NDUFS3, NADH:ubiquinone oxidoreductase core subunit S3, Chlorocebus sabaeus [A0A0D9R0H2]

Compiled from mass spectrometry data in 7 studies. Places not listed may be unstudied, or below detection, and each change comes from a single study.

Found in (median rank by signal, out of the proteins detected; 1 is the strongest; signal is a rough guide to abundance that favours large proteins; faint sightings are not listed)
  COS-7 cells: #990 of 7900 (1 study)
  Vero E6 cells (Chlorocebus sabaeus with Severe acute respiratory syndrome coronavirus 2): #810 of 2900 (6 studies, 340 to 2700)
  Vero E6 cells: #2100 of 5100 (2 studies, 1400 to 2800)